# COX11 immunoprecipitation from human HEK293T mitochondria compared with a wild-type control

COX11 is a copper chaperone in the mitochondrial inner membrane that delivers copper to the CuB site of COX1, the catalytic core subunit of cytochrome c oxidase (complex IV). Mitochondria-enriched fractions from human HEK293T cells were solubilized and immunoprecipitated for COX11, and the bound proteins were identified by LC-MS/MS. The pull-down was compared with a control immunoprecipitation from wild-type cells to find proteins that associate with the copper-delivery machinery.

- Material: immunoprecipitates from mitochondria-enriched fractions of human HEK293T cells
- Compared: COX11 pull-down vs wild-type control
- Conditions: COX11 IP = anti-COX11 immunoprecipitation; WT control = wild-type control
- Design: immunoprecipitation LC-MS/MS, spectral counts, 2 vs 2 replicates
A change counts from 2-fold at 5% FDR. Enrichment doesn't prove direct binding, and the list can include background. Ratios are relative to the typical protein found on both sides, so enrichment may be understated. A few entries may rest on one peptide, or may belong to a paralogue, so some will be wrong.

Of 3125 proteins compared, 1 was enriched.

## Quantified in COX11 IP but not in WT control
- COX11 (Cytochrome c oxidase assembly protein COX11, mitochondrial) — 2/2 replicates

COX11 itself separates clearly from the control, where it was not detected, which confirms that the bait was captured.